## DOCK4 Dedicator of cytokinesis 4, Sus scrofa [A0A287A8X2]

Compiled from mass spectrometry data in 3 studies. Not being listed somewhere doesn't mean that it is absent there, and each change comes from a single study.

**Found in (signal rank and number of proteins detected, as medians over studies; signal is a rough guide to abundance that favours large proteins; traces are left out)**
• caudate nucleus — no. 1300 of 5100 (1 study)
• cerebral cortex — no. 1700 of 4600 (1 study)
• lung — no. 2900 of 6100 (1 study)
• lung — no. 2600 of 4600 (1 study)